## J domain-containing protein (CTHT_0047810), Chaetomium thermophilum [G0SAU4]

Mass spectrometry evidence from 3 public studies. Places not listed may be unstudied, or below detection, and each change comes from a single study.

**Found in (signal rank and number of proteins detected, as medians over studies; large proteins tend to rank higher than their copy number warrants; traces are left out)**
• cultured cells; no. 1100 of 5000 (1 study)
• mycelium; no. 1200 of 3700 (1 study)

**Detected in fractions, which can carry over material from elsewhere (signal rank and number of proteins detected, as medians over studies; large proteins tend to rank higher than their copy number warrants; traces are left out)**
• cultured cells, high-molecular-weight SEC fractions; no. 260 of 3000 (1 study)